== Wiskott-Aldrich syndrome protein family member (WASF2), Gallus gallus ==

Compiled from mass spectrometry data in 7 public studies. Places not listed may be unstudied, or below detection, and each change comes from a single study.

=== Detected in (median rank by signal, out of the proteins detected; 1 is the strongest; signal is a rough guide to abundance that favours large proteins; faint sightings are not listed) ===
- liver [rank 1600 of 5300 (1 study)]
- bursa of Fabricius (Gallus gallus with Reticuloendotheliosis virus) [rank 1600 of 5600 (1 study)]
- DT40 cells [rank 2100 of 5100 (2 studies, 1600 to 2600)]
- chondrogenic micromass culture [rank 2300 of 5900 (1 study)]
- midbrain [rank 3000 of 5800 (1 study)]
- brain [rank 3500 of 6300 (1 study)]

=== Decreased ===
- day 15 vs day 1 of chondrogenic culture, in chondrogenic micromass cultures from chicken embryonic limb bud chondroprogenitor cells: 2.2× (n=3)